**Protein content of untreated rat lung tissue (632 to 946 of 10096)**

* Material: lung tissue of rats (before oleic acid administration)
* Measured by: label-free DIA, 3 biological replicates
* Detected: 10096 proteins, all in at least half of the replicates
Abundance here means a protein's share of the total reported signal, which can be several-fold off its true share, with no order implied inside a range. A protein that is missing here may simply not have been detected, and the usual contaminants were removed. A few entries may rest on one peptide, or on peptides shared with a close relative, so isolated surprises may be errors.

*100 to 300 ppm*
* AABR07060872.1
* Abca8a
* Acadvl
* Acat1
* Aco1
* Acy1a
* Add3
* Adh5
* Aga
* Ak1
* Akap12
* Akap2
* Akap5
* Alad
* Alcam
* Aldh1a2
* Aldh7a1
* Anpep
* Anxa7
* Ap2m1
* Ap2s1
* Apex1
* Apoa4
* Appl1
* Arap1
* Arcn1
* Arf5
* Arhgdib
* Arhgef1
* Arl1
* Arl3
* Arpc1a
* Arpc5l
* Arr3
* Arrb1
* Atic
* Atp1b1
* Atp2b1
* Atp5f1c
* Atp5if1
* Atp5mpl
* Atp5pb
* Atp5pd
* Atp5pf
* Atp6v1a
* Atp6v1b2
* Bcap31
* Bcat2
* Blmh
* Blvra
* Bst2
* C1qbp
* C4
* Cab39
* Calu
* Camk2d
* Capg
* Cav1
* Cct6a
* Cd36
* Cdh5
* Cdipt
* Cep170b
* Cept1
* Cfh
* Chmp5
* Ckap4
* Ckmt2
* Cltb
* Cnih4
* Cnn2
* Col6a1
* Col6a3
* Comt
* Copa
* Copg1
* Coro1b
* Coro1c
* Cr1l
* Crk
* Ctnnb1
* Ctsc
* Cttn
* Dars1
* Dcn
* Dctn2
* Ddah2
* Ddx1
* Ddx39b
* Ddx3x
* Decr1
* Defb4
* Dlat
* Dpp3
* Dpp7
* Echdc1
* Efemp1
* Eif2s1
* Eif3c
* Eif3i
* Eif4a1
* Eif4a2
* Eif4h
* Elob
* Emp3
* Entpd1
* Eogt
* Eprs1
* Erap1
* Erp29
* Erp44
* Esam
* Etfb
* F2
* Faf1
* Fbln1
* Fermt3
* Fetub
* Fhod1
* Flnb
* Fscn1
* Gfus
* Git1
* Glod4
* Gmfb
* Got1
* Gpd1
* Gpd2
* Gprc5a
* Gpx3
* Gsr
* Gstt3
* Gucy1b1
* H1-0
* H2aj/H2ac18/H2ac25
* H2az1
* Hars1
* Heatr5a
* Hibadh
* Hint2
* Hk1
* Hm13
* Hmgb1
* Hmgn5
* Hnrnpa0
* Hnrnpr
* Hnrnpul2
* Hprt1
* Hspa4
* Idh3B
* Idh3g
* Inhca
* Ipo5
* Isg15
* Itih3
* Itih4
* Kank2
* Klc1
* Kng1
* Kras
* Lap3
* Limch1
* Lims1
* Lman1
* Lpcat3
* Lrp1
* Lsm3
* Lsm4
* Manf
* Map1
* Map6
* Mapt
* Mb
* Mcam
* Mcpt10
* Mme
* Mpo
* Mthfd1
* Mtpn
* Mydgf
* Myl12b
* Myl4
* Myo1b
* Myof
* Naga
* Napsa
* Ndufa4
* Ndufb10
* Ndufs1
* Ndufs3
* Nebl
* Nedd4
* Nherf2
* Niban1
* Nipsnap2
* Nit1
* Nmt1
* Npepps
* Nptn
* Ogn
* Otub1
* Oxct1
* P56571 ES1 protein homolog, mitochondrial
* Pa2g4
* Pabpc1
* Pafah1b2
* Paics
* Palld
* Pdap1
* Pde5a
* Pdgfrb
* Pdlim7
* Pea15
* Pf4
* Pfkl
* Pgrmc2
* Pitpna
* Plg
* Pmm2
* Por
* Ppa1
* Ppl
* Ppp1r7
* Ppp2cb
* Ppt1
* Prkar2a
* Prpf19
* Psma1
* Psma5
* Psma7
* Psmb10
* Psmb3
* Psmb6
* Psmb8
* Psmc5
* Psmd11
* Psmd13
* Psmd3
* Ptbp2
* Ptbp3
* Ptk2
* Purb
* Pycard
* Rab18
* Rab5b
* Rab9a
* Ranbp1
* Rars1
* Rbm39
* Rbp1
* Reep5
* Rnpep
* Rpl10
* Rpl17
* Rpl21
* Rpl21l1
* Rpl32
* Rpn1
* Rpn2
* Rps6
* Rtcb
* S100a6
* Scarb2
* Sec13
* Sec23a
* Sec61a1
* Septin2
* Serpina6
* Serpinb9
* Set
* Sfxn3
* Shank3
* Slc25a24
* Slc44a2
* Slfn5
* Snrnp70
* Snrpa
* Snrpd2
* Snrpf
* Sntb1
* Snx2
* Ssb
* Ssr1
* Ssr3
* Ssr4
* St13
* Stat1
* Stat3
* Stom
* Stx7
* Sucla2
* Suclg2
* Tfg
* Tgfb1i1
* Thoc6
* Tjp2
* Tm9sf4
* Tpd52l2
* Tppp
* Tpt1
* Tra2b
* Trim28
* Tufm
* Twf1
* Txndc12
* Txnrd1
* U2af2
* Ube2i
* Ubl5
* Uqcrb
* Vamp2
* Vdac3
* Vps35
* Vwa5a
* Ywhag